# A0A0D9SDK2 Nefa_Nip30_N domain-containing protein in Chlorocebus sabaeus

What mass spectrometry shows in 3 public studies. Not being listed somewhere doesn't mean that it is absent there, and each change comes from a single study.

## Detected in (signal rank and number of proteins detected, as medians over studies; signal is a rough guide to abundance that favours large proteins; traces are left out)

* Vero E6 cells [#2000 of 5100 (2 studies, 1600 to 2300)]
* Vero E6 cells (Chlorocebus sabaeus with Severe acute respiratory syndrome coronavirus 2) [#2400 of 5200 (2 studies, 2100 to 2600)]
* COS-7 cells [#3100 of 7900 (1 study)]